KIDINS220, Kinase D-interacting substrate of 220 kDa in Homo sapiens (entries 1 to 291 of 583)

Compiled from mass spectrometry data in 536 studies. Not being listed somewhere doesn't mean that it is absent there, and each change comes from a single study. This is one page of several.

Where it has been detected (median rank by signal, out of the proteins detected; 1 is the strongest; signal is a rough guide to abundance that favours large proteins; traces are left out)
* vertebra bone marrow	no. 92 of 5400 (1 study)
* pelvis bone marrow	no. 170 of 5500 (1 study)
* skull bone marrow	no. 210 of 4300 (1 study)
* iPSC-derived neural cells	no. 430 of 8300 (1 study)
* D283 Med cells	no. 480 of 9600 (1 study)
* pelvis	no. 370 of 5400 (1 study)
* skull	no. 430 of 5100 (1 study)
* vertebra	no. 620 of 5700 (1 study)
* iPSC-derived neuronal cells	no. 930 of 7600 (1 study)
* THP-1 macrophages (Homo sapiens with Vaccinia virus)	no. 950 of 7200 (1 study)
* JJN-3 cells	no. 1200 of 8400 (1 study)
* MRC-5 cells	no. 1000 of 5900 (1 study)
* KYSE-270 cells	no. 1200 of 8300 (1 study)
* iPSC-derived neurons	no. 1100 of 6900 (5 studies, 370 to 5000)
* MRC-5 cells (Homo sapiens with Simian adenovirus Y25 with Severe acute respiratory syndrome coronavirus 2)	no. 1100 of 5900 (1 study)
* left ventricle myocardium	no. 780 of 2700 (1 study)
* proximal tubular epithelial cells	no. 1300 of 6400 (1 study)
* NB1 cells	no. 1500 of 8300 (2 studies, 500 to 2500)
* iPSC-derived astrocytes	no. 1400 of 6800 (4 studies, 340 to 4700)
* H4 neuroglioma cells	no. 980 of 3500 (1 study)
* fibroblasts (Homo sapiens with Human betaherpesvirus 5)	no. 1400 of 6900 (1 study)
* NCI-H929 cells	no. 1600 of 8500 (1 study)
* ReN-derived astrocytes	no. 830 of 2300 (1 study)
* head and neck squamous cell carcinoma tumor	no. 1800 of 9200 (1 study)
* A549 cells (Homo sapiens with Influenza A virus)	no. 1700 of 8600 (3 studies, 1400 to 5000)
* A673 cells	no. 1500 of 6300 (1 study)
* TIG-3 cells	no. 1600 of 6700 (1 study)
* N/TERT-1 keratinocytes	no. 1700 of 6900 (1 study)
* cortical organoids	no. 1400 of 4900 (3 studies, 1400 to 1700)
* bone marrow mesenchymal stromal cells	no. 1400 of 4800 (2 studies, 110 to 2700)
* kidney tubular epithelial cells	no. 1900 of 9200 (1 study)
* LM2 cells	no. 1700 of 7400 (1 study)
* TT cells	no. 1800 of 8100 (1 study)
* fibroblasts (Homo sapiens with Murine respirovirus)	no. 1800 of 7300 (1 study)
* stem cell-derived islets	no. 1400 of 4700 (1 study)
* iPSC-derived astrocytes (Homo sapiens with JC polyomavirus)	no. 1800 of 7600 (1 study)
* KCNR cells	no. 2000 of 8700 (1 study)
* VM-Cub-1 cells	no. 1100 of 2400 (1 study)
* fibroblasts	no. 1900 of 7300 (3 studies, 1400 to 3100)
* MEL202 R625G-DEG cells	no. 2000 of 7900 (1 study)
* induced neurons	no. 1700 of 5900 (5 studies, 740 to 3100)
* NALM-6 cells	no. 2000 of 8100 (1 study)
* NCI-H1568 cells	no. 2000 of 7200 (1 study)
* iPSC-derived cortical neurons	no. 1700 of 5500 (2 studies, 200 to 3300)
* embryoid bodies	no. 2000 of 7200 (1 study)
* ovarian clear cell carcinoma cells	no. 1900 of 6100 (1 study)
* cultured breast cell line	no. 2000 of 6900 (1 study)
* trophectoderm-like cells	no. 2300 of 8600 (1 study)
* A549 cells (Homo sapiens with Simian adenovirus Y25 with Severe acute respiratory syndrome coronavirus 2)	no. 1900 of 6400 (1 study)
* KBM-7 cells	no. 2100 of 7500 (1 study)
* iPSC-derived cardioids	no. 1700 of 4600 (1 study)
* CHP-212 cells	no. 1100 of 1900 (1 study)
* RC-K8 cells	no. 2200 of 7800 (1 study)
* EGI-1 cells	no. 1900 of 5800 (1 study)
* A549 cells (Homo sapiens with Influenza B virus)	no. 1800 of 5300 (1 study)
* SU.86.86 cells	no. 2200 of 7900 (1 study)
* A-498 cells	no. 2200 of 7400 (1 study)
* SaOS-2 cells	no. 1900 of 5400 (2 studies, 1600 to 2200)
* iPSC-derived dopaminergic neurons	no. 2400 of 8800 (1 study)
* K029A cells	no. 2100 of 6600 (1 study)
* iPSC-derived retinal pigment epithelium	no. 2300 of 7600 (1 study)
* pluripotent stem cell-derived neurons	no. 1700 of 4100 (1 study)
* 1321N1 cells	no. 2800 of 11000 (1 study)
* BE(2)-C cells	no. 2300 of 7400 (1 study)
* A549-hACE2 cells (Homo sapiens with Severe acute respiratory syndrome coronavirus 2)	no. 2200 of 6700 (1 study)
* A549 cells (Homo sapiens with Human adenovirus C serotype 5)	no. 2000 of 5600 (1 study)
* A549-hACE2 cells	no. 2200 of 6700 (1 study)
* exocrine pancreas	no. 2200 of 6700 (1 study)
* glioma stem cells	no. 2300 of 7000 (3 studies, 750 to 3900)
* MFM223 and MDA-MB-231 cells	no. 2300 of 6900 (1 study)
* PANC-1 cells	no. 2400 of 7200 (4 studies, 1100 to 3300)
* MD55A3 cells	no. 2400 of 7700 (1 study)
* mesangial cells	no. 2300 of 6800 (1 study)
* foreskin fibroblasts	no. 2400 of 7200 (1 study)
* MDA-MB-468 cells	no. 2900 of 11000 (1 study)
* cerebral organoids	no. 2200 of 6100 (6 studies, 1900 to 3200)
* COR-L24 cells	no. 2600 of 8500 (1 study)
* Huh7 cells (Homo sapiens with Severe acute respiratory syndrome coronavirus 2)	no. 2500 of 7600 (1 study)
* cardiac microtissue	no. 1600 of 3300 (1 study)
* pancreatic islets	no. 2400 of 6900 (1 study)
* ARPE-19 cells	no. 2600 of 8300 (1 study)
* heart left ventricle	no. 2400 of 6800 (2 studies, 2200 to 2500)
* platelets	no. 1600 of 3100 (1 study)
* Ewing sarcoma cells	no. 2500 of 7300 (1 study)
* HT-1080 cells	no. 2700 of 8500 (2 studies, 2600 to 2800)
* differentiated neurons	no. 1700 of 3200 (1 study)
* BT-20 cells	no. 2700 of 8100 (1 study)
* embryonic stem cells	no. 2700 of 8000 (4 studies, 2100 to 3300)
* K562 cells	no. 2300 of 6000 (22 studies, middle half 1500 to 2700)
* BT-549 cells	no. 2600 of 7200 (2 studies, 2000 to 3100)
* Mast97 cells	no. 2800 of 8700 (1 study)
* iPSC-derived myoblasts	no. 2300 of 5700 (1 study)
* WM239A cells	no. 2600 of 7200 (1 study)
* granulosa cells	no. 2100 of 4600 (1 study)
* 293T cells	no. 2700 of 7600 (1 study)
* cortical plate	no. 1600 of 2600 (1 study)
* OCI-AML3 cells	no. 2000 of 4100 (1 study)
* neural stem cells	no. 2900 of 8400 (2 studies, 2600 to 3200)
* iPSC-derived cardiac cells	no. 2600 of 6800 (1 study)
* OV231 cells	no. 2700 of 7200 (1 study)
* NT2 cells	no. 2500 of 6100 (2 studies, 1400 to 3600)
* 293T cells (Homo sapiens with Severe acute respiratory syndrome coronavirus 2)	no. 2800 of 7600 (1 study)
* organotypic epidermis	no. 2600 of 6700 (1 study)
* WaGa cells (Homo sapiens with Merkel cell polyomavirus)	no. 2100 of 4200 (1 study)
* diffuse intrinsic pontine glioma cells	no. 2100 of 4100 (1 study)
* neuroepithelial stem cells	no. 1900 of 3200 (1 study)
* osteoblasts	no. 2800 of 7100 (1 study)
* U937 cells	no. 2800 of 7300 (1 study)
* OVCAR-3 cells	no. 3100 of 8700 (2 studies, 2300 to 3800)
* prefrontal cortex	no. 3000 of 8500 (1 study)
* brain organoids (Homo sapiens with Oropouche virus)	no. 2400 of 5200 (1 study)
* SH-SY5Y cells	no. 2900 of 7500 (13 studies, middle half 2000 to 3700)
* hepatic stellate cells	no. 2700 of 6400 (1 study)
* bone marrow mesenchymal stem cells	no. 2800 of 7100 (1 study)
* astrocytes (Homo sapiens with Human immunodeficiency virus 1 with Severe acute respiratory syndrome coronavirus 2)	no. 2500 of 5600 (1 study)
* hTERT RPE-1 cells	no. 3000 of 7800 (2 studies, 1300 to 4700)
* astrocytes	no. 2500 of 5600 (1 study)
* Hs 578T cells	no. 2600 of 5800 (1 study)
* HFFF-TERT fibroblasts (Homo sapiens with human cytomegalovirus)	no. 2600 of 5800 (1 study)
* LPS141 cells	no. 3100 of 8200 (1 study)
* glioblastoma stem cells	no. 1900 of 2900 (2 studies, 1600 to 2100)
* MAST109 cells	no. 3200 of 8700 (1 study)
* LNCaP AI cells	no. 2800 of 6700 (1 study)
* Ishikawa cells	no. 2500 of 5400 (2 studies, 2400 to 2700)
* medulloblastoma	no. 3100 of 8200 (1 study)
* SK-MEL-28 cells	no. 3600 of 11000 (1 study)
* NCI-H660 cells	no. 3400 of 9500 (1 study)
* left ventricle	no. 2800 of 6700 (2 studies, 2400 to 3300)
* astrocytes (Homo sapiens with Severe acute respiratory syndrome coronavirus 2)	no. 2600 of 5600 (1 study)
* HEK293 Flp-In cells	no. 3200 of 8400 (1 study)
* interventricular septum	no. 2600 of 5400 (1 study)
* medulloblastoma tumor	no. 3200 of 8300 (1 study)
* Huh7 cells (Homo sapiens with SARS coronavirus)	no. 2800 of 6500 (1 study)
* SK-N-BE(2) cells (Homo sapiens with Human alphaherpesvirus 3)	no. 2600 of 5600 (1 study)
* Huh7 cells	no. 3100 of 7600 (5 studies, 2500 to 4200)
* neuroblastoma cells	no. 2200 of 3800 (1 study)
* osteosarcoma cells	no. 3000 of 7100 (1 study)
* OE19 cells	no. 2000 of 3200 (1 study)
* induced pluripotent stem cells	no. 3100 of 7700 (12 studies, middle half 2600 to 3600)
* RD cells	no. 3100 of 7700 (2 studies, 2900 to 3300)
* H4 cells	no. 2600 of 5100 (1 study)
* SW480 and SW620 cells	no. 2200 of 3700 (1 study)
* IMR-90 cells	no. 3100 of 7500 (1 study)
* iPSC-derived cardiomyocytes	no. 2800 of 6000 (5 studies, 1100 to 3500)
* OCI-Ly1 cells	no. 3200 of 7900 (1 study)
* brain microvascular endothelial cells	no. 2800 of 5900 (2 studies, 590 to 5000)
* neural progenitor cells	no. 3200 of 7500 (2 studies, 3000 to 3300)
* NT2-D1 cells	no. 2500 of 4800 (1 study)
* differentiated neural progenitor cells	no. 2800 of 5900 (1 study)
* bronchial epithelial cells	no. 2700 of 5500 (1 study)
* A549 cells	no. 3100 of 7100 (20 studies, middle half 2600 to 4000)
* LS180 cells	no. 3900 of 11000 (1 study)
* keratinocytes	no. 2500 of 4600 (2 studies, 2200 to 2800)
* HFFF-TERT fibroblasts (Homo sapiens with Vaccinia virus)	no. 3100 of 6900 (2 studies, 2800 to 3400)
* NCI-H1975 cells	no. 3400 of 7900 (1 study)
* DU145 cells	no. 3000 of 6200 (2 studies, 2800 to 3200)
* blood platelets	no. 2400 of 4100 (1 study)
* CD4+ T cells	no. 3300 of 7700 (1 study)
* coronary artery smooth muscle cells	no. 2400 of 4000 (1 study)
* DKFZ-BT40 cells	no. 2900 of 5600 (1 study)
* cancer cell lines	no. 3200 of 6900 (2 studies, 2700 to 3700)
* mesenchymal stem cells	no. 3200 of 6900 (2 studies, 2400 to 4000)
* 1BR3-hTERT cells	no. 3300 of 7400 (1 study)
* A375 cells	no. 3200 of 6800 (7 studies, 2600 to 5600)
* HaCaT cells	no. 3500 of 8400 (3 studies, 3200 to 3900)
* Caco-2 cells (Homo sapiens with Severe acute respiratory syndrome coronavirus 2)	no. 3100 of 6300 (2 studies, 2800 to 3400)
* glioblastoma cells	no. 3300 of 7200 (3 studies, 1500 to 4600)
* cardiac organoids	no. 2800 of 5100 (2 studies, 2200 to 3400)
* lung	no. 3800 of 9800 (2 studies, 3500 to 4200)
* craniopharyngioma	no. 2800 of 5300 (1 study)
* Caco-2 cells	no. 3400 of 7400 (1 study)
* kidney endothelial cells	no. 3600 of 8500 (1 study)
* OPM-2 cells	no. 3500 of 8100 (1 study)
* LP-1 cells	no. 3500 of 8100 (1 study)
* UM-UC-3 cells	no. 2800 of 5200 (1 study)
* endothelial colony forming cells	no. 3600 of 8300 (1 study)
* bronchial epithelial cells (Homo sapiens with Severe acute respiratory syndrome-related coronavirus)	no. 2900 of 5400 (1 study)
* SW620 cells	no. 3500 of 7900 (1 study)
* MCF7 and T47D cells	no. 3400 of 7400 (1 study)
* blood outgrowth endothelial cells	no. 3600 of 8300 (1 study)
* HEK293T cells	no. 3300 of 6700 (22 studies, middle half 2800 to 3900)
* HCCLM3 cells	no. 3100 of 5800 (1 study)
* PSN1 cells	no. 3800 of 8900 (1 study)
* iPSC-derived midbrain dopaminergic neurons	no. 3300 of 6800 (2 studies, 2300 to 4300)
* urothelial cells	no. 3500 of 7500 (1 study)
* MM.1S cells	no. 3500 of 7600 (2 studies, 2500 to 4500)
* bladder cancer cell lines	no. 2800 of 4900 (1 study)
* SK-N-BE(2) cells	no. 3300 of 6600 (2 studies, 2400 to 4200)
* SK-MEL-2 cells	no. 3600 of 8000 (1 study)
* SUM159PT cells	no. 3200 of 6200 (2 studies, 2900 to 3500)
* cancer-associated fibroblasts	no. 3300 of 6700 (2 studies, 2800 to 3900)
* induced hepatocytes	no. 3100 of 5900 (1 study)
* valve interstitial cells	no. 3600 of 7600 (1 study)
* Flp-In T-REx 293 cells	no. 3700 of 8300 (1 study)
* SW480 cells	no. 3600 of 7900 (1 study)
* trophoblast stem cells	no. 2700 of 4400 (1 study)
* brain endothelial cells	no. 3800 of 8500 (1 study)
* neurons	no. 3100 of 5800 (1 study)
* H460 cells	no. 3300 of 6500 (1 study)
* Calu-3 cells	no. 3600 of 7400 (2 studies, 2700 to 4400)
* urothelial cells (Homo sapiens with BK polyomavirus)	no. 3600 of 7500 (1 study)
* MIA PaCa-2 cells	no. 3300 of 6500 (6 studies, 1700 to 4200)
* PEO1 cells	no. 3300 of 6300 (1 study)
* bronchial epithelial cells (Homo sapiens with Severe acute respiratory syndrome coronavirus 2)	no. 3100 of 5400 (1 study)
* hCMEC/D3 cells	no. 3100 of 5500 (2 studies, 1100 to 5100)
* liver endothelial cells	no. 3800 of 8400 (1 study)
* SCaBER cells	no. 3100 of 5400 (1 study)
* THP-1 cells	no. 3000 of 5100 (4 studies, 220 to 4000)
* synovial fibroblasts	no. 3200 of 6000 (1 study)
* Huh7 cells (Homo sapiens with MERS coronavirus)	no. 3500 of 6900 (1 study)
* lung endothelial cells	no. 3900 of 8500 (1 study)
* aortic endothelial cells	no. 3900 of 8600 (1 study)
* HMC3 cells	no. 3800 of 8100 (2 studies, 2600 to 5000)
* retinal pigment epithelium	no. 3600 of 7100 (1 study)
* MCF7 cells	no. 3600 of 7000 (12 studies, middle half 2800 to 4200)
* JeKo-1 cells	no. 3200 of 5500 (1 study)
* meibomian gland carcinoma cells	no. 2600 of 3800 (1 study)
* HFFF2 cells (Homo sapiens with Human betaherpesvirus 5)	no. 3500 of 6800 (1 study)
* hippocampal graft (Homo sapiens with Mus musculus)	no. 3800 of 7600 (1 study)
* SK-N-BE(2)-C cells	no. 3000 of 4700 (1 study)
* pancreatic cancer cells	no. 3400 of 6300 (3 studies, 1700 to 4000)
* HUVEC	no. 4000 of 8500 (3 studies, 3800 to 4900)
* giant cell tumor of bone cells	no. 3600 of 7000 (1 study)
* A375R cells	no. 3300 of 5600 (1 study)
* HFF-1 cells	no. 3700 of 7200 (2 studies)
* BJ-5ta cells	no. 3500 of 6400 (1 study)
* telencephalic organoids	no. 3400 of 5900 (1 study)
* U2OS cells	no. 3800 of 7500 (8 studies, middle half 2800 to 4700)
* intestinal organoid monolayers (Homo sapiens with microbial community)	no. 3500 of 6300 (1 study)
* cardiac endothelial cells	no. 4100 of 8400 (1 study)
* LNCaP cells	no. 3500 of 6300 (5 studies, 2500 to 4100)
* midbrain organoids	no. 3500 of 6300 (1 study)
* SW1990 cells	no. 3700 of 7000 (1 study)
* cultured cancer cells	no. 4100 of 8300 (1 study)
* 22Rv1 cells	no. 3800 of 7000 (2 studies, 2900 to 4600)
* HFFF2 cells	no. 3700 of 6700 (1 study)
* renal proximal tubular epithelial cells (Homo sapiens with BK polyomavirus)	no. 3900 of 7500 (1 study)
* NCI-H292 cells	no. 3500 of 6000 (1 study)
* THP-1 macrophages	no. 3400 of 5600 (3 studies, 910 to 3500)
* renal proximal tubular epithelial cells	no. 3900 of 7500 (1 study)
* BT40 cells	no. 3100 of 4600 (1 study)
* HAP1 cells	no. 3900 of 7200 (8 studies, middle half 3000 to 4600)
* MDA-MB-231 cells	no. 3800 of 6800 (8 studies, middle half 2900 to 4000)
* HCT116 cells	no. 3800 of 6700 (11 studies, middle half 3300 to 4200)
* double-positive cells	no. 3500 of 5800 (1 study)
* ovarian tumor	no. 4200 of 8100 (2 studies, 3400 to 4900)
* DLD-1 cells	no. 4100 of 7800 (4 studies, 1600 to 6200)
* Jurkat cells	no. 4000 of 7600 (6 studies, 920 to 4700)
* A549-ACE2 cells (Homo sapiens with Severe acute respiratory syndrome-related coronavirus)	no. 3500 of 5700 (1 study)
* U-87 MG cells	no. 4100 of 7900 (2 studies, 3500 to 4800)
* A549-ACE2 cells	no. 3500 of 5700 (3 studies, 3500 to 3800)
* TEX cells	no. 3800 of 6800 (1 study)
* colon mucosa	no. 3300 of 4900 (1 study)
* OV81.2 cells	no. 4000 of 7200 (1 study)
* A549-ACE2 cells (Homo sapiens with Severe acute respiratory syndrome coronavirus 2)	no. 3600 of 6000 (2 studies, 3600 to 3700)
* colon organoids	no. 3900 of 6800 (1 study)
* anterior lens capsule	no. 3500 of 5500 (1 study)
* VCaP cells	no. 4000 of 7100 (1 study)
* hESC-derived organoids	no. 4000 of 7200 (1 study)
* HaCaT cells (Homo sapiens with Human alphaherpesvirus 1)	no. 3600 of 5800 (1 study)
* T47D cells	no. 3900 of 6900 (1 study)
* MEG-01 cells	no. 4100 of 7300 (2 studies, 3800 to 4300)
* HFFF-TERT fibroblasts (Homo sapiens with Human betaherpesvirus 5)	no. 4000 of 7000 (2 studies, 3800 to 4100)
* iPSC-derived midbrain progenitor cells	no. 3900 of 6700 (1 study)
* lentoid bodies	no. 4400 of 8700 (1 study)
* CD4+ CAR-T cells	no. 3400 of 5100 (1 study)
* MCF10A cells	no. 4200 of 7800 (2 studies, 4100 to 4400)
* BLM cells	no. 4200 of 7700 (1 study)
* H441 cells	no. 4200 of 7700 (2 studies, 3900 to 4600)
* RKO cells	no. 4100 of 7300 (3 studies, 3000 to 4500)
* HEL cells	no. 3600 of 5500 (1 study)
* kidney cortex	no. 3800 of 6200 (1 study)
* A431 cells	no. 4400 of 8000 (2 studies, 3500 to 5300)
* brain	no. 3700 of 5700 (2 studies, 3100 to 4400)
* OCI-AML5 cells	no. 3800 of 5900 (1 study)
* Hep3B2.1-7 cells	no. 4000 of 6600 (1 study)
* cultured adipocytes	no. 3900 of 6000 (1 study)
* myocardium	no. 3900 of 6000 (1 study)
* cervical squamous cell carcinoma cells	no. 4000 of 6300 (1 study)
* HEL92.1.7 cells	no. 3900 of 5800 (1 study)
* HEK293 cells	no. 4300 of 7200 (23 studies, middle half 3200 to 4700)
* iPSC-derived macrophages	no. 4100 of 6400 (2 studies, 2600 to 5600)
* HUVEC-CS cells	no. 3900 of 5900 (1 study)
* NCI-H2030 cells	no. 4000 of 6200 (1 study)
* DKFZ-BT66 cells	no. 3900 of 5700 (1 study)
* Flp-In 293 cells	no. 4500 of 7700 (1 study)
* Calu-3 cells (Homo sapiens with Severe acute respiratory syndrome coronavirus 2)	no. 4400 of 7400 (3 studies, 3000 to 4600)
* GAMG cells	no. 4400 of 7400 (1 study)
* dermal fibroblasts	no. 3900 of 5900 (3 studies, 3600 to 4400)
* SK-MEL-147 cells	no. 4600 of 8000 (1 study)
* T-REx-293 cells	no. 4900 of 8900 (1 study)